**TGGT1_242330 (ribosomal protein RPS5) in Toxoplasma gondii**

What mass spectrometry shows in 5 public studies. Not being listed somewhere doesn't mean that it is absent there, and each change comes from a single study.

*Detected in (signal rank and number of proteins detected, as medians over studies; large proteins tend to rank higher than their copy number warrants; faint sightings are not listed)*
- tachyzoites  no. 200 of 4400 (3 studies, 90 to 320)
- cultured cells  no. 210 of 2600 (1 study)

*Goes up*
- cultured human cells; Toxoplasma gondii infection vs uninfected: quantified only in infected (n=6)